Small molecules identified in an ethanol extract of tofu (Glycine max)

Tofu, a curd made by coagulating soybean milk, was frozen, extracted with ethanol and analysed by reverse-phase liquid chromatography with positive-mode tandem mass spectrometry. Compounds were named by matching fragment spectra against reference libraries. Such matching recovers only a small fraction of what a food contains.

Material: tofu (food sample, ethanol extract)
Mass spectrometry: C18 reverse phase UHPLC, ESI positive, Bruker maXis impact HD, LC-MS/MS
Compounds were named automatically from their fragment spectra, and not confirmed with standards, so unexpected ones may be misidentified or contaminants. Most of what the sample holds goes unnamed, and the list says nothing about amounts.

Glu-Tyr
Tryptophan
Tyrosine

The named compounds are the aromatic amino acids tryptophan and tyrosine and the dipeptide Glu-Tyr, consistent with a protein-rich soybean product. Dipeptides like this can arise from protein breakdown during processing or storage.